== SAUSA300_0641 Putative lipase/esterase, Staphylococcus aureus [A0A0H2XHH9] ==

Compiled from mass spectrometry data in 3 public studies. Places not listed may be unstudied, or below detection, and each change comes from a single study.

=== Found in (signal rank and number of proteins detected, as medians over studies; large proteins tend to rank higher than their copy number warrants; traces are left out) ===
- cultured cells  rank 1200 of 1900 (1 study)

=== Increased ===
- growth in milk vs growth on BHI, in Staphylococcus aureus JE2 (MRSA) cultures grown on agar: 1.9-fold (n=5)

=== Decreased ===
- 6 µM L15 (5 h) vs DMSO, in Staphylococcus aureus USA300 Lac (JE2) cells: 1.7-fold (n=4)
- 16 h vs 3 h of growth, in cells of Staphylococcus aureus USA300 LAC grown in TSB: 1.8-fold (n=4)